CIMIP2C, Ciliary microtubule inner protein 2C in Homo sapiens

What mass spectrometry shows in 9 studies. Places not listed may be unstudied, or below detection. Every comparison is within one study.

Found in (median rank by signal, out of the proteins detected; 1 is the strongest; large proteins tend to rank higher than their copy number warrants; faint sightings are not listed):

sperm: no. 770 of 3200 (6 studies, 320 to 1300)
bronchoalveolar lavage fluid: no. 1000 of 4600 (1 study)
semen: no. 790 of 1800 (1 study)
nasal epithelium ALI culture (Homo sapiens with Severe acute respiratory syndrome coronavirus 2): no. 2100 of 4300 (1 study)
nasal epithelium ALI culture: no. 2200 of 4300 (1 study)
iPSC-derived cardiomyocytes: no. 3600 of 6000 (1 study)